# Cyp4p1 (Cytochrome P450 4p1), Drosophila melanogaster

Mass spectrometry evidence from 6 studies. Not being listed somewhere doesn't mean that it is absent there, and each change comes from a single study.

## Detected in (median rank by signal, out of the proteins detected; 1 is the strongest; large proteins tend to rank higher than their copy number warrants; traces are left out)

- midgut: rank 720 of 1400 (1 study)
- larva: rank 1600 of 5100 (2 studies, 320 to 3000)
- head: rank 1700 of 5300 (3 studies, 980 to 1800)
- prepupa: rank 3500 of 6900 (1 study)

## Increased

- POLγ exonuclease-deficient mtDNA mutator vs tamas wild-type control — fat body of third instar Drosophila melanogaster larvae — 1.9-fold (n=4)
- POLγ exonuclease-deficient mtDNA mutator vs tamas wild-type control — whole third instar Drosophila melanogaster larvae — 1.6-fold (n=4)
- Lsp2 knockdown vs control — Drosophila melanogaster prepupae — 3.1-fold (n=6)